Large ribosomal subunit protein eL31 (rpl31), Danio rerio

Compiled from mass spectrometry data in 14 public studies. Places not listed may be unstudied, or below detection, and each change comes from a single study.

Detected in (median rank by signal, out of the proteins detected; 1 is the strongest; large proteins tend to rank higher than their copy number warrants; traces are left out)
• PAC2 cells; #130 of 6400 (1 study)
• endothelial cells; #78 of 2000 (1 study)
• larval trunk; #160 of 5700 (1 study)
• liver; #250 of 3000 (2 studies, 62 to 440)
• embryo; #270 of 1500 (3 studies, 90 to 700)
• larva; #400 of 1300 (1 study)
• eye; #670 of 2700 (1 study)
• testis; #460 of 1100 (1 study)
• telencephalon; #400 of 700 (1 study)
• atrium; #1100 of 5300 (1 study)
• ventricle; #1100 of 5000 (1 study)
• sperm; #1600 of 4700 (1 study)

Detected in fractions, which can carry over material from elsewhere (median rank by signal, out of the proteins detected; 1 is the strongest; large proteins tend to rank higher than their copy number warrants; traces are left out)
• lens, cortex; #180 of 1600 (1 study)
• lens, nucleus; #330 of 1500 (1 study)

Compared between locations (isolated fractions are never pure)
• lens nucleus vs lens cortex [lens of adult wild-type AB zebrafish]: 2.6-fold lower (n=3)